Title: Drosophila melanogaster Cerk (Ceramide kinase, isoform A)

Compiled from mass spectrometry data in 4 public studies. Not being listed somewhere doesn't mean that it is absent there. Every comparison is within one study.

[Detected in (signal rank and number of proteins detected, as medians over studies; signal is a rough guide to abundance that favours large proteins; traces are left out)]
  prepupa  #3000 of 6900 (1 study)
  head  #3500 of 5800 (2 studies, 3500 to 3600)

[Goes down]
  P. entomophila infection (16 h) vs uninfected — dissected guts of adult male Drosophila melanogaster — 1.7x (n=5)
  P. entomophila infection (16 h) vs uninfected — dissected guts of adult female Drosophila melanogaster — 1.7x (n=5)